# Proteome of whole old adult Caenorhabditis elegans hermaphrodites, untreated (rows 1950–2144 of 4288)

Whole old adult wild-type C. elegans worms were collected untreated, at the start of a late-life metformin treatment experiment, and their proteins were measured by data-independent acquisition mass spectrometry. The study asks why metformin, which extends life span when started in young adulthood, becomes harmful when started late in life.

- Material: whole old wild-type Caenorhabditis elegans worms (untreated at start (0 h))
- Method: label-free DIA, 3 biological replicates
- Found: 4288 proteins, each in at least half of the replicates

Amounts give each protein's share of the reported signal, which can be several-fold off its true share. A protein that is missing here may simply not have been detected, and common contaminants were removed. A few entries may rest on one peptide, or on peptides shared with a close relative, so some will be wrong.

| rank | gene name | name | share (ppm) | detected in |
| --- | --- | --- | --- | --- |
| 1950 | mboa-6 | Lysophospholipid acyltransferase 5 | 46 | 3/3 |
| 1951 | CELE_K08C7.6 | GLPGLI family protein | 46 | 3/3 |
| 1952 | ethe-1 | Metallo-beta-lactamase domain-containing protein | 46 | 3/3 |
| 1953 | gcs-1 | Glutamate--cysteine ligase | 46 | 3/3 |
| 1954 | CELE_ZK1098.11 | Protein NATD1 | 46 | 3/3 |
| 1955 | fem-2 | Protein phosphatase fem-2 | 46 | 3/3 |
| 1956 | rfc-4 | Replication factor C subunit 4 | 46 | 3/3 |
| 1957 | CELE_Y116A8C.30 | NADH dehydrogenase [ubiquinone] 1 alpha subcomplex subunit 12 | 46 | 3/3 |
| 1958 | CELE_T03F1.11 | EF-hand domain-containing protein | 45 | 3/3 |
| 1959 | pinn-4 | Peptidyl-prolyl cis-trans isomerase | 45 | 3/3 |
| 1960 | lec-12 | Galectin | 45 | 3/3 |
| 1961 | hmg-5 | HMG box-containing protein 5 | 45 | 3/3 |
| 1962 | wdr-5.1 | WD repeat-containing protein wdr-5.1 | 45 | 3/3 |
| 1963 | ZK353.9 | PITH domain-containing protein ZK353.9 | 45 | 3/3 |
| 1964 | ddb-1 | DNA damage-binding protein 1 | 45 | 3/3 |
| 1965 | asp-14 | Peptidase A1 domain-containing protein | 45 | 3/3 |
| 1966 | paic-1 | Probable multifunctional protein ADE2 | 45 | 3/3 |
| 1967 | gst-13 | glutathione transferase | 45 | 3/3 |
| 1968 | vem-1 | Protein vem-1 | 45 | 3/3 |
| 1969 | nlp-26 | Neuropeptide-Like Protein | 45 | 3/3 |
| 1970 | tli-1 | CUE domain-containing protein | 45 | 3/3 |
| 1971 | nrd-1 | CID domain-containing protein | 45 | 3/3 |
| 1972 | hsp-75 | Histidine kinase/HSP90-like ATPase domain-containing protein | 45 | 3/3 |
| 1973 | CELE_R53.5 | Peroxiredoxin-like 2A | 45 | 3/3 |
| 1974 | letm-1 | Mitochondrial proton/calcium exchanger protein | 45 | 3/3 |
| 1975 | npp-20 | Protein SEC13 homolog | 45 | 3/3 |
| 1976 | pcp-1 | Putative serine protease pcp-1 | 45 | 3/3 |
| 1977 | sel-2 | Putative neurobeachin homolog | 45 | 3/3 |
| 1978 | T19C3.3 | Uncharacterized protein T19C3.3 | 45 | 3/3 |
| 1979 | fntb-1 | Protein farnesyltransferase subunit beta | 44 | 3/3 |
| 1980 | mtr-4 | mRNA transport homolog 4 | 44 | 3/3 |
| 1981 | CELE_F52E4.5 | Fucose-specific lectin | 44 | 3/3 |
| 1982 | isy-1 | Protein isy-1 | 44 | 3/3 |
| 1983 | CELE_R12E2.13 | MIR domain-containing protein | 44 | 3/3 |
| 1984 | wip-1 | WH2 domain-containing protein | 44 | 3/3 |
| 1985 | ufd-1 | Ubiquitin fusion degradation protein 1 homolog | 44 | 3/3 |
| 1986 | unc-61 | Septin | 44 | 3/3 |
| 1987 | wbp-2 | GRAM domain-containing protein | 44 | 3/3 |
| 1988 | alh-10 | Aldehyde dehydrogenase domain-containing protein | 44 | 3/3 |
| 1989 | cee-1 | Conserved Edge Expressed protein | 44 | 3/3 |
| 1990 | CELE_Y54E10A.6 | B3/B4 tRNA-binding domain-containing protein | 44 | 3/3 |
| 1991 | C50F4.6 | Cold-shock protein | 44 | 3/3 |
| 1992 | skr-8 | Skp1-related protein | 44 | 3/3 |
| 1993 | dylt-1 | DYnein Light chain (Tctex type) | 44 | 3/3 |
| 1994 | ogdh-2 | Probable 2-oxoadipate dehydrogenase complex component E1 homolog | 44 | 3/3 |
| 1995 | nst-1 | Guanine nucleotide-binding protein-like 3 homolog | 44 | 3/3 |
| 1996 | gsk-3 | Glycogen synthase kinase-3 | 44 | 3/3 |
| 1997 | dhs-30 | Rhodanese domain-containing protein | 44 | 3/3 |
| 1998 | trx-4 | Thioredoxin | 44 | 3/3 |
| 1999 | clp-7 | Calpain catalytic domain-containing protein | 44 | 3/3 |
| 2000 | rsr-2 | SRRM2 protein homolog rsr-2 | 44 | 3/3 |
| 2001 | nxt-1 | NTF2-related export protein | 44 | 3/3 |
| 2002 | F44B9.8 | Probable replication factor C subunit 5 | 44 | 3/3 |
| 2003 | CELE_F21C10.10 | 3-hydroxyacyl-CoA dehydrogenase NAD binding domain-containing protein | 44 | 3/3 |
| 2004 | cpna-1 | Copine family protein 1 | 43 | 3/3 |
| 2005 | T26C12.1 | 2-hydroxyacyl-CoA lyase 2 | 43 | 3/3 |
| 2006 | apy-1 | Apyrase apy-1 | 43 | 3/3 |
| 2007 | nduc-2 | NADH dehydrogenase [ubiquinone] 1 subunit C2 | 43 | 3/3 |
| 2008 | apa-2 | AP-2 complex subunit alpha | 43 | 3/3 |
| 2009 | CELE_Y57G7A.1 | Secreted protein | 43 | 3/3 |
| 2010 | lbp-7 | Fatty acid-binding protein homolog 7 | 43 | 3/3 |
| 2011 | rpl-11.2 | Large ribosomal subunit protein uL5B | 43 | 3/3 |
| 2012 | C29F3.7 | CUB-like domain-containing protein | 43 | 3/3 |
| 2013 | ran-5 | RanBD1 domain-containing protein | 43 | 3/3 |
| 2014 | cpf-2 | RRM domain-containing protein | 43 | 3/3 |
| 2015 | C18H9.6 | Uncharacterized protein C18H9.6 | 43 | 3/3 |
| 2016 | ubxn-6 | UBX domain-containing protein 6 | 43 | 3/3 |
| 2017 | spcs-1 | Signal peptidase complex subunit 1 | 43 | 3/3 |
| 2018 | itx-1 | InTestinal NeureXin-like | 43 | 3/3 |
| 2019 | rpb-5 | DNA-directed RNA polymerases I, II, and III subunit RPABC1 | 43 | 3/3 |
| 2020 | C17G10.1 | uS12 prolyl 3-hydroxylase | 43 | 3/3 |
| 2021 | folt-2 | Folate-like transporter 2 | 43 | 3/3 |
| 2022 | vps-26 | Vacuolar protein sorting-associated protein 26 | 43 | 3/3 |
| 2023 | cyp-35a2 | CYtochrome P450 family | 43 | 2/3 |
| 2024 | CELE_F26F4.12 | ANK_REP_REGION domain-containing protein | 43 | 3/3 |
| 2025 | rnp-2 | RRM domain-containing protein | 43 | 3/3 |
| 2026 | F07F6.4 | Uncharacterized protein F07F6.4 | 43 | 3/3 |
| 2027 | C25A1.20 | Proteasome assembly chaperone 3 | 43 | 3/3 |
| 2028 | guk-1 | guanylate kinase | 43 | 3/3 |
| 2029 | arx-7 | Actin-related protein 2/3 complex subunit 5 | 43 | 3/3 |
| 2030 | nse-4 | Non-structural maintenance of chromosomes element 4 | 43 | 3/3 |
| 2031 | cyn-15 | peptidylprolyl isomerase | 43 | 3/3 |
| 2032 | dab-1 | PID domain-containing protein | 43 | 3/3 |
| 2033 | gut-2 | U6 snRNA-associated Sm-like protein LSm2 | 43 | 3/3 |
| 2034 | acs-2 | Medium-chain acyl-CoA ligase ACSF2, mitochondrial | 42 | 3/3 |
| 2035 | che-10 | Rootletin | 42 | 3/3 |
| 2036 | gst-39 | glutathione transferase | 42 | 3/3 |
| 2037 | inx-5 | Innexin-5 | 42 | 3/3 |
| 2038 | moc-3 | Adenylyltransferase and sulfurtransferase MOCS3 | 42 | 2/3 |
| 2039 | dnj-10 | DnaJ homolog dnj-10 | 42 | 3/3 |
| 2040 | ggtb-1 | Probable geranylgeranyl transferase type-2 subunit beta | 42 | 3/3 |
| 2041 | CELE_Y51F10.7 | MD-2-related lipid-recognition domain-containing protein | 42 | 3/3 |
| 2042 | nono-1 | RRM domain-containing protein | 42 | 3/3 |
| 2043 | mrpl-24 | Large ribosomal subunit protein uL24m | 42 | 3/3 |
| 2044 | vps-29 | Vacuolar protein sorting-associated protein 29 | 42 | 3/3 |
| 2045 | src-1 | Tyrosine protein-kinase src-1 | 42 | 3/3 |
| 2046 | CELE_Y43F8C.7 | ER membrane protein complex subunit 10 | 42 | 3/3 |
| 2047 | CELE_F45D11.15 | B30.2/SPRY domain-containing protein | 42 | 3/3 |
| 2048 | npp-14 | Nuclear pore complex protein 14 | 42 | 3/3 |
| 2049 | igcm-3 | Ig-like domain-containing protein | 42 | 3/3 |
| 2050 | spat-2 | Protein lilliputian | 42 | 3/3 |
| 2051 | spg-7 | AFG3-like protein spg-7 | 42 | 3/3 |
| 2052 | msi-1 | RNA-binding protein Musashi homolog 1 | 42 | 3/3 |
| 2053 | txdc-12.2 | Thioredoxin domain-containing protein | 42 | 3/3 |
| 2054 | lntl-1 | LIN-24 (Twenty-four) Like | 42 | 3/3 |
| 2055 | crn-1 | Flap endonuclease 1 | 42 | 3/3 |
| 2056 | C30F12.5 | AbLIM_anchor domain-containing protein | 42 | 3/3 |
| 2057 | C29F5.1 | START domain-containing protein | 42 | 3/3 |
| 2058 | spl-3 | sphinganine-1-phosphate aldolase | 42 | 3/3 |
| 2059 | tag-340 | START domain-containing protein | 42 | 3/3 |
| 2060 | sec-31 | WD_REPEATS_REGION domain-containing protein | 42 | 3/3 |
| 2061 | nta-1 | DeHydrogenases, Short chain | 42 | 3/3 |
| 2062 | ykt-6 | YKT6 (Yeast v-SNARE) homolog | 42 | 3/3 |
| 2063 | tns-1 | Tensin homolog | 42 | 3/3 |
| 2064 | ttr-3 | Transthyretin-like protein 3 | 42 | 3/3 |
| 2065 | C24D10.6 | CHCH domain-containing protein | 42 | 3/3 |
| 2066 | CELE_M05D6.5 | HIG1 domain-containing protein | 42 | 3/3 |
| 2067 | ugt-23 | UDP-glucuronosyltransferase | 42 | 3/3 |
| 2068 | K02F3.2 | Probable calcium-binding mitochondrial carrier K02F3.2 | 42 | 3/3 |
| 2069 | hacd-1 | 3-hydroxyacyl-CoA dehydrogenase | 42 | 3/3 |
| 2070 | sbds-1 | Ribosome maturation protein SBDS | 42 | 3/3 |
| 2071 | mvk-1 | GHMP kinase C-terminal domain-containing protein | 42 | 3/3 |
| 2072 | hint-3 | Adenosine 5'-monophosphoramidase HINT3 | 42 | 3/3 |
| 2073 | fkb-3 | peptidylprolyl isomerase | 42 | 3/3 |
| 2074 | hil-2 | Histone H1.2 | 42 | 3/3 |
| 2075 | mua-3 | Transmembrane cell adhesion receptor mua-3 | 42 | 3/3 |
| 2076 | CELE_F38A1.8 | SRP54-type proteins GTP-binding domain-containing protein | 41 | 3/3 |
| 2077 | CELE_F39B2.3 | 15-oxoprostaglandin 13-reductase | 41 | 3/3 |
| 2078 | CELE_Y71F9AL.12 | Increased recombination centers protein 6 | 41 | 3/3 |
| 2079 | acp-5 | ACid Phosphatase family | 41 | 3/3 |
| 2080 | rml-4 | dTDP-D-glucose 4,6-dehydratase | 41 | 3/3 |
| 2081 | CELE_Y17G7B.3 | hydroxyacylglutathione hydrolase | 41 | 3/3 |
| 2082 | hxk-2 | Phosphotransferase | 41 | 3/3 |
| 2083 | clec-85 | C-type lectin domain-containing protein | 41 | 3/3 |
| 2084 | acdh-11 | Acyl-CoA dehydrogenase family member 11 | 41 | 3/3 |
| 2085 | nsf-1 | Vesicle-fusing ATPase | 41 | 3/3 |
| 2086 | C08E8.4 | NADAR domain-containing protein | 41 | 3/3 |
| 2087 | tbg-1 | Tubulin gamma chain | 41 | 3/3 |
| 2088 | cbs-1 | Cystathionine beta-synthase cbs-1 | 41 | 3/3 |
| 2089 | ZK512.4 | Signal recognition particle 9 kDa protein | 41 | 3/3 |
| 2090 | F44E2.8 | Uncharacterized protein F44E2.8 | 41 | 3/3 |
| 2091 | taap-1 | TAil-Anchored Protein | 41 | 3/3 |
| 2092 | lin-5 | Spindle apparatus protein lin-5 | 41 | 3/3 |
| 2093 | CELE_Y25C1A.13 | Delta(3,5)-Delta(2,4)-dienoyl-CoA isomerase, mitochondrial | 41 | 3/3 |
| 2094 | B0495.9 | Uncharacterized protein B0495.9 | 41 | 3/3 |
| 2095 | alh-5 | Aldehyde dehydrogenase | 40 | 3/3 |
| 2096 | amt-4 | Ammonium transporter | 40 | 3/3 |
| 2097 | skr-7 | Skp1-related protein | 40 | 3/3 |
| 2098 | gnrr-5 | G-protein coupled receptors family 1 profile domain-containing protein | 40 | 3/3 |
| 2099 | atg-4.1 | Cysteine protease atg-4.1 | 40 | 3/3 |
| 2100 | C17C3.1 | Palmitoyl-CoA hydrolase | 40 | 3/3 |
| 2101 | CELE_T10B5.3 | Small-subunit processome Utp12 domain-containing protein | 40 | 3/3 |
| 2102 | ras-2 | GTP binding protein | 40 | 3/3 |
| 2103 | CELE_F42A6.6 | Hikeshi-like domain-containing protein | 40 | 3/3 |
| 2104 | F40F8.1 | UMP-CMP kinase 2 | 40 | 3/3 |
| 2105 | atg-3 | Ubiquitin-like-conjugating enzyme ATG3 | 40 | 3/3 |
| 2106 | C38C10.2 | Uncharacterized transporter slc-17.2 | 40 | 3/3 |
| 2107 | ttr-7 | Transthyretin-like family protein | 40 | 3/3 |
| 2108 | B0395.3 | Choline/carnitine acyltransferase domain-containing protein | 40 | 3/3 |
| 2109 | dpyd-1 | Dihydropyrimidine dehydrogenase [NADP(+)] | 40 | 3/3 |
| 2110 | C44B7.11 | Putative endoplasmic reticulum metallopeptidase 1-B | 40 | 3/3 |
| 2111 | teg-1 | GYF domain-containing protein | 40 | 3/3 |
| 2112 | clec-5 | Deleted in malignant brain tumors 1 protein-like | 40 | 3/3 |
| 2113 | hgrs-1 | Hepatocyte growth factor-regulated tyrosine kinase substrate | 40 | 3/3 |
| 2114 | gcn-2 | Eukaryotic translation initiation factor 2-alpha kinase gcn-2 | 40 | 3/3 |
| 2115 | prdh-1 | Proline dehydrogenase 1, mitochondrial | 40 | 3/3 |
| 2116 | cyn-11 | Peptidyl-prolyl cis-trans isomerase 11 | 40 | 3/3 |
| 2117 | ctns-1 | Cystinosin homolog | 39 | 3/3 |
| 2118 | pfd-3 | Probable prefoldin subunit 3 | 39 | 3/3 |
| 2119 | CELE_F32D8.12 | D-lactate dehydrogenase (cytochrome) | 39 | 3/3 |
| 2120 | slc-25a18.1 | Mitochondrial glutamate carrier 1 | 39 | 3/3 |
| 2121 | xpo-2 | Exportin-2 | 39 | 3/3 |
| 2122 | oma-2 | CCCH-type zinc finger protein oma-2 | 39 | 3/3 |
| 2123 | agl-1 | Glycogen debranching enzyme | 39 | 3/3 |
| 2124 | F58H1.3 | Enolase-phosphatase E1 | 39 | 3/3 |
| 2125 | rab-18 | Ras-related protein Rab-18 | 39 | 3/3 |
| 2126 | T16G12.1 | Putative aminopeptidase-2 | 39 | 3/3 |
| 2127 | pfd-4 | Probable prefoldin subunit 4 | 39 | 3/3 |
| 2128 | prmt-5 | Protein arginine N-methyltransferase 5 | 39 | 3/3 |
| 2129 | moc-2 | molybdopterin molybdotransferase | 39 | 3/3 |
| 2130 | pqn-70 | Prion-like-(Q/N-rich)-domain-bearing protein | 39 | 3/3 |
| 2131 | hmr-1 | Cadherin-related hmr-1 | 39 | 3/3 |
| 2132 | znf-706 | Nx | 39 | 3/3 |
| 2133 | CELE_T14B4.3 | VWFA domain-containing protein | 39 | 3/3 |
| 2134 | idpc-5 | Intrinsically Disordered Protein, class C | 39 | 3/3 |
| 2135 | C32E8.9 | Ethylmalonyl-CoA decarboxylase | 39 | 3/3 |
| 2136 | prmt-9 | PRotein arginine MethylTransferase | 39 | 3/3 |
| 2137 | lem-2 | LEM protein 2 | 39 | 3/3 |
| 2138 | CELE_T03D8.6 | Gamma-glutamyltranspeptidase 1 | 39 | 3/3 |
| 2139 | dnj-7 | J domain-containing protein | 39 | 3/3 |
| 2140 | hmt-1 | Heavy metal tolerance factor 1 | 39 | 3/3 |
| 2141 | cysl-4 | Cysteine synthase | 39 | 3/3 |
| 2142 | lbp-4 | Fatty acid-binding protein homolog 4 | 39 | 3/3 |
| 2143 | col-106 | Nematode cuticle collagen N-terminal domain-containing protein | 39 | 3/3 |
| 2144 | dcn-1 | Defective in cullin neddylation protein 1 | 39 | 3/3 |